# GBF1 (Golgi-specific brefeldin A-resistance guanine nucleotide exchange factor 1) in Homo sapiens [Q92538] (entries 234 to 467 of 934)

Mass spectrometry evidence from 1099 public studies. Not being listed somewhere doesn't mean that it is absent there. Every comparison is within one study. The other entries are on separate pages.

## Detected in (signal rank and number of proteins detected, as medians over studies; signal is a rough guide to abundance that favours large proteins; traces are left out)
- dental pulp stem cells | #1300 of 4400 (1 study)
- cholangiocytes | #1700 of 7500 (1 study)
- blood platelets | #1200 of 3700 (2 studies, 730 to 1700)
- astrocytes (Homo sapiens with Severe acute respiratory syndrome coronavirus 2) | #1500 of 5600 (1 study)
- EOL-1 cells | #1500 of 5900 (1 study)
- MFM223 and MDA-MB-231 cells | #1700 of 6900 (1 study)
- HFE145 cells | #980 of 2400 (1 study)
- Huh7 cells | #1700 of 7200 (11 studies, middle half 1100 to 2400)
- Ramos cells | #1500 of 5500 (4 studies, 100 to 2800)
- RPTEC/TERT1 cells | #1200 of 3300 (2 studies, 1100 to 1200)
- KG-1 cells | #1600 of 6000 (1 study)
- bronchoalveolar lavage fluid | #1400 of 4600 (1 study)
- AMO-1 cells | #1500 of 5300 (1 study)
- platelets | #1200 of 3500 (3 studies, 1200 to 1800)
- brain microvascular endothelial cells | #1400 of 4900 (5 studies, 1000 to 1700)
- lung adenocarcinoma cells | #1700 of 7100 (2 studies, 1400 to 2000)
- MDA-MB-231 cells | #1400 of 4700 (33 studies, middle half 1100 to 2200)
- EBC-1 cells | #1700 of 7100 (1 study)
- bone marrow mesenchymal stromal cells | #1400 of 4800 (2 studies, 1000 to 1800)
- OE33 cells | #1400 of 4600 (2 studies, 960 to 1800)
- KYSE-270 cells | #1800 of 8300 (1 study)
- RPE1 cells | #1300 of 3800 (4 studies, 410 to 1800)
- T-REx-293 cells | #1700 of 7100 (2 studies, 980 to 2500)
- HepAD38 cells | #1400 of 4400 (1 study)
- kidney tubulointerstitium | #1700 of 6800 (1 study)
- HPNE cells | #1400 of 4900 (1 study)
- HEL92.1.7 cells | #1600 of 5800 (1 study)
- SNU-387 cells | #1600 of 6300 (2 studies, 840 to 2400)
- CHP-212 cells | #910 of 1900 (1 study)
- DKFZ-BT40 cells | #1600 of 5600 (1 study)
- A549 cells (Homo sapiens with Severe acute respiratory syndrome coronavirus 2) | #1400 of 4500 (3 studies, 950 to 1500)
- exocrine pancreas parenchyma | #1600 of 5900 (1 study)
- pancreatic islets | #1400 of 4700 (3 studies, 1200 to 1800)
- colorectal cancer organoids | #1700 of 6300 (2 studies, 950 to 2400)
- blood | #1200 of 3400 (1 study)
- ERα-CALUX cells | #1400 of 4700 (1 study)
- SQ20B cells | #1200 of 3200 (1 study)
- MDA-MB-468 cells | #1700 of 6200 (4 studies, 860 to 2000)
- HFF cells infected with parasites (Toxoplasma gondii with Homo sapiens) | #1300 of 4000 (1 study)
- NCI-H1650 cells | #1200 of 3300 (1 study)
- craniopharyngioma | #1300 of 3600 (1 study)
- melanoma | #1800 of 7300 (3 studies, 780 to 3400)
- SeAx cells | #1300 of 3500 (1 study)
- PLB-985 cells | #1700 of 5900 (1 study)
- NB4 cells | #1500 of 4900 (2 studies, 1500 to 1600)
- myoblasts | #1100 of 2700 (2 studies, 1000 to 1200)
- myoblasts (Homo sapiens with Zika virus) | #1200 of 3300 (1 study)
- differentiated neural progenitor cells | #1700 of 5900 (1 study)
- prostate tumor xenograft | #840 of 1500 (1 study)
- LNCaP cells | #1500 of 5000 (8 studies, middle half 1200 to 1800)
- JSQ-3 cells | #1200 of 3300 (1 study)
- 293T cells | #1600 of 5400 (2 studies, 1200 to 2000)
- induced neurons | #1800 of 6700 (4 studies, 1500 to 2100)
- lymphoma cell lines | #2100 of 9100 (1 study)
- Kasumi-1 cells | #1500 of 4500 (3 studies, 1100 to 2900)
- cardiac fibroblasts | #1100 of 2400 (1 study)
- tumor pericytes | #1600 of 5600 (1 study)
- SGBS preadipocytes | #1100 of 2600 (1 study)
- tumor | #1700 of 6200 (1 study)
- blood outgrowth endothelial cells | #2000 of 8300 (1 study)
- HepaRG cells | #1100 of 2400 (1 study)
- U251 cells | #1600 of 5400 (3 studies, 1100 to 3300)
- gastric cancer cell lines | #1900 of 7500 (1 study)
- NCI-H2030 cells | #1700 of 5600 (2 studies, 1500 to 1800)
- 22Rv1 cells | #1700 of 5600 (6 studies, 1200 to 2100)
- CD8+ CAR-T cells | #1800 of 6400 (1 study)
- NCI-H838 cells | #1200 of 3100 (1 study)
- PC-3 cells | #1700 of 5800 (10 studies, middle half 1300 to 2800)
- pancreatic tumor | #2000 of 8200 (2 studies, 1300 to 2700)
- BT-474 cells | #1700 of 5800 (4 studies, 750 to 1900)
- JeKo-1 cells | #1700 of 5500 (1 study)
- JHOC-5 cells | #1800 of 6900 (2 studies, 1200 to 2500)
- HaCaT cells (Homo sapiens with Human alphaherpesvirus 1) | #1700 of 5800 (1 study)
- astrocytes (Homo sapiens with Human immunodeficiency virus 1 with Severe acute respiratory syndrome coronavirus 2) | #1700 of 5600 (1 study)
- paraganglioma | #1300 of 3500 (1 study)
- skin fibroblasts | #1400 of 4100 (9 studies, middle half 850 to 1600)
- Calu-3 cells (Homo sapiens with Severe acute respiratory syndrome coronavirus 2) | #1900 of 7400 (4 studies, 900 to 3300)
- pancreas | #1500 of 4500 (5 studies, 950 to 3600)
- oocytes | #990 of 1900 (1 study)
- Patu-T cells | #1200 of 2800 (1 study)
- SK-N-BE(2) cells (Homo sapiens with Human alphaherpesvirus 3) | #1700 of 5600 (1 study)
- stem cell-derived cerebral organoids | #1700 of 5600 (1 study)
- LX-2 cells | #1900 of 7300 (2 studies, 1700 to 2200)
- Panc-1 cells | #1800 of 6600 (5 studies, 560 to 2800)
- H441 cells | #2000 of 7600 (3 studies, 1900 to 2300)
- ME-1 cells | #1700 of 5800 (1 study)
- 451Lu cells | #1400 of 4000 (1 study)
- UT-7 cells | #1800 of 5900 (1 study)
- neural stem cells | #2100 of 8400 (2 studies, 1400 to 2700)
- KM12SM cells | #1900 of 6700 (1 study)
- OVCAR-3 cells | #2100 of 8700 (2 studies, 1900 to 2400)
- HSMM-C3 cells | #1500 of 4100 (1 study)
- HUVEC-CS cells | #1800 of 5900 (1 study)
- liver endothelial cells | #2100 of 8400 (1 study)
- T24 cells | #1500 of 4400 (4 studies, 230 to 2200)
- RH36 cells | #1500 of 4300 (1 study)
- induced pluripotent stem cells | #2000 of 7700 (15 studies, middle half 1800 to 2300)
- ovarian tumor | #2000 of 7300 (3 studies, 1900 to 3200)
- peripheral blood mononuclear cells | #1800 of 6100 (4 studies, 1300 to 3400)
- Capan-2 cells | #1600 of 4900 (1 study)
- RKO cells | #1800 of 5900 (7 studies, 790 to 2300)
- pelvis | #1700 of 5400 (1 study)
- RD cells (Homo sapiens with Enterovirus A71) | #1200 of 2600 (1 study)
- KM12 cells | #1800 of 5500 (2 studies, 1500 to 2100)
- MCF-7 cells | #1700 of 5400 (23 studies, middle half 920 to 2300)
- LM3 cells | #1700 of 5300 (1 study)
- astrocytes | #1500 of 4000 (3 studies, 1400 to 1600)
- H1299 cells | #2000 of 7300 (3 studies, 1600 to 2700)
- kidney endothelial cells | #2200 of 8500 (1 study)
- iPSC-derived dopaminergic neurons | #2200 of 8800 (1 study)
- liver spheroids | #1800 of 5900 (1 study)
- OCI-AML3 cells | #1700 of 5200 (2 studies, 1400 to 2100)
- iPSC-derived microglia | #2000 of 6700 (2 studies, 1700 to 2200)
- THP-1 cells (Homo sapiens with Semliki Forest virus) | #1700 of 4900 (1 study)
- SU.86.86 cells | #2100 of 7900 (1 study)
- ACHN cells | #1400 of 3400 (1 study)
- glioblastoma cells | #2000 of 6800 (4 studies, 610 to 3900)
- tonsil | #1700 of 5000 (1 study)
- HT-1080 cells | #1700 of 5000 (5 studies, 1200 to 2200)
- pancreatic duct-like organoids | #1700 of 5200 (2 studies, 1700 to 1800)
- BxPC-3 cells | #1400 of 3400 (2 studies)
- NCI-H292 cells | #1900 of 6000 (1 study)
- cartilage chondrocytes | #1400 of 3100 (1 study)
- NCI-H1975 cells | #1800 of 5500 (2 studies, 1300 to 2300)
- KM12C cells | #2000 of 6800 (1 study)
- patient-derived tumoroids | #2000 of 6600 (1 study)
- trophectoderm stem cells | #1300 of 3000 (1 study)
- exocrine pancreas | #1900 of 5800 (2 studies, 1800 to 2000)
- HEK293 cells | #1900 of 6200 (42 studies, middle half 1500 to 2700)
- valve interstitial cells | #2100 of 7600 (1 study)
- A375 cells | #1900 of 6000 (13 studies, middle half 1200 to 2500)
- macrophages | #1500 of 3600 (2 studies, 1200 to 1700)
- HAP1 cells | #2100 of 7100 (11 studies, middle half 1100 to 2500)
- BT40 cells | #1700 of 4600 (1 study)
- medulloblastoma | #2200 of 7700 (2 studies, 1900 to 2500)
- bronchial epithelial cells | #1700 of 4600 (2 studies, 960 to 2400)
- hTERT-BJ-5ta fibroblasts | #1200 of 2300 (1 study)
- MM.1S cells | #1900 of 5600 (8 studies, middle half 1400 to 2100)
- THP-1 macrophages | #1800 of 5500 (7 studies, 870 to 3300)
- HD-MB03 cells | #1600 of 4300 (2 studies, 1500 to 1700)
- iPSC-derived astrocytes | #2100 of 6800 (4 studies, 1800 to 2200)
- lung endothelial cells | #2300 of 8500 (1 study)
- brain endothelial cells | #2300 of 8500 (1 study)
- hepatocyte spheroids | #1500 of 3700 (1 study)
- MOLT-4 cells | #1900 of 5600 (2 studies, 1800 to 1900)
- Caki-2 cells | #1400 of 3300 (1 study)
- MCF10A cells | #2000 of 6000 (8 studies, middle half 1700 to 2800)
- Huh1 cells | #1900 of 5900 (2 studies, 600 to 3300)
- lung microvascular endothelial cells | #1700 of 4600 (1 study)
- cardiac endothelial cells | #2300 of 8400 (1 study)
- MIA PaCa-2 cells | #2000 of 6100 (8 studies, middle half 1000 to 2400)
- RCC4 cells | #2000 of 6300 (1 study)
- pancreatic β-like cell spheroids | #1200 of 2400 (1 study)
- Ishikawa cells | #1900 of 5400 (2 studies, 1700 to 2100)
- MCF7-TR cells | #1400 of 3100 (1 study)
- EGI-1 cells | #2000 of 5800 (1 study)
- adipose-derived stem cells | #1400 of 3100 (1 study)
- A549-ACE2 cells (Homo sapiens with Severe acute respiratory syndrome-related coronavirus) | #1900 of 5700 (1 study)
- WM239A cells | #2200 of 7200 (1 study)
- H226 cells | #1500 of 3100 (1 study)
- HEK293T cells | #1900 of 5500 (41 studies, middle half 1300 to 2200)
- CD4+CCR6+ T cells | #1800 of 5000 (1 study)
- coronary artery smooth muscle cells | #1600 of 3600 (2 studies, 1500 to 1600)
- Jurkat cells | #2100 of 6500 (14 studies, middle half 1700 to 2800)
- metastatic pancreatic ductal adenocarcinoma tumor | #2200 of 7000 (1 study)
- UPMD2 cells | #1500 of 3200 (1 study)
- adipocytes | #1600 of 3700 (2 studies, 1100 to 2100)
- HEK293T cells (Homo sapiens with Severe acute respiratory syndrome coronavirus 2) | #1900 of 5200 (1 study)
- heart left ventricle | #1900 of 5500 (3 studies, 1400 to 2600)
- Flp-In 293 cells | #2300 of 7700 (1 study)
- gingival fibroblasts (Homo sapiens with Human alphaherpesvirus 1) | #1900 of 5200 (1 study)
- 92-1 cells | #1400 of 2900 (1 study)
- MKN45 cells | #1300 of 2400 (1 study)
- hematopoietic stem cells | #1600 of 3500 (1 study)
- pluripotent stem cell-derived neurons | #1700 of 4100 (1 study)
- coronary artery endothelial cells | #1700 of 3900 (2 studies, 1300 to 2100)
- intestine | #1400 of 2600 (1 study)
- MNT-1 cells | #2000 of 5800 (2 studies, 1300 to 2800)
- vertebra | #2000 of 5700 (1 study)
- HepG2 cells | #2100 of 6200 (19 studies, middle half 1600 to 2600)
- naive pluripotent stem cells | #1800 of 4300 (1 study)
- LS174T cells | #1900 of 4700 (2 studies)
- medulloblastoma tumor | #2500 of 8300 (1 study)
- KMS-34 cells | #1900 of 4700 (1 study)
- Ewing sarcoma cells | #2300 of 7300 (1 study)
- DLD-1 cells | #1800 of 4200 (8 studies, middle half 1600 to 1900)
- bone marrow reticulocytes | #1200 of 1700 (1 study)
- MelJuSo cells | #2000 of 5000 (2 studies, 1800 to 2100)
- C1R cells | #1300 of 2200 (1 study)
- cerebral organoids | #2000 of 5400 (7 studies, 490 to 2500)
- vertebra bone marrow | #2100 of 5400 (1 study)
- germinal vesicle oocytes | #2200 of 6000 (1 study)
- OCI-AML2 cells | #2000 of 5200 (2 studies, 1500 to 2600)
- LPS141 cells | #2300 of 6600 (1 study)
- OV81.2 cells | #2400 of 7200 (1 study)
- memory T cells | #2100 of 5500 (1 study)
- jejunal enterocytes | #2200 of 6200 (1 study)
- HFF-1 cells | #1900 of 4700 (4 studies, 910 to 2800)
- colon mucosa | #1700 of 3700 (4 studies, 1500 to 1900)
- DAOY cells | #2200 of 5900 (2 studies, 1700 to 2700)
- intrahepatic cholangiocarcinoma cell lines | #1500 of 2700 (1 study)
- lung | #2200 of 5800 (5 studies, 930 to 3500)
- SiHa cells (Homo sapiens with Human papillomavirus type 16) | #1800 of 3900 (1 study)
- prostate cancer cells | #2600 of 8400 (2 studies, 1800 to 3400)
- imBMEP-A cells | #1700 of 3500 (1 study)
- H4 neuroglioma cells | #1700 of 3500 (1 study)
- breast tumor | #1900 of 4400 (6 studies, 990 to 3000)
- T-ALL cells | #2500 of 7500 (1 study)
- MV4-11 cells | #2300 of 6300 (6 studies, 1600 to 3400)
- colon organoids | #2100 of 5400 (2 studies, 670 to 3600)
- colon | #1900 of 4400 (5 studies, 1800 to 3100)
- SK-MEL-147 cells | #2600 of 8000 (1 study)
- aortic endothelial cells | #2300 of 6100 (2 studies, 2200 to 2300)
- KGN cells | #1800 of 4100 (3 studies, 920 to 2100)
- HMC3 cells | #2600 of 8100 (2 studies, 890 to 4300)
- CD3+ T cells | #1600 of 3100 (1 study)
- low-density neutrophils | #1700 of 3200 (1 study)
- adrenal gland | #2400 of 6900 (2 studies, 2000 to 2800)
- NUGC-4 cells | #1400 of 2300 (1 study)
- activated CD4+ T cells | #1700 of 3400 (1 study)
- endothelial colony forming cells | #2700 of 8300 (1 study)
- bile duct | #2000 of 4600 (1 study)
- SK-N-BE(2) cells | #2400 of 6600 (2 studies, 1800 to 2900)
- RMG-1 cells | #1500 of 2500 (1 study)
- keratinocytes | #1900 of 4100 (6 studies, 1000 to 2200)
- 2-cell embryo | #2300 of 6100 (1 study)
- iPSC-derived cardiomyocytes | #2300 of 6100 (6 studies, 1400 to 3900)
- nasal epithelium ALI culture | #1900 of 4300 (1 study)
- Calu-3 cells | #2500 of 7400 (2 studies, 1700 to 3400)
- myotubes | #1500 of 2500 (3 studies, 1100 to 2000)
- subcutaneous adipose tissue | #1400 of 2200 (1 study)
- meninges | #1700 of 3100 (1 study)
- pancreatic stroma | #2200 of 5300 (1 study)
- 2102Ep cells | #1700 of 3200 (1 study)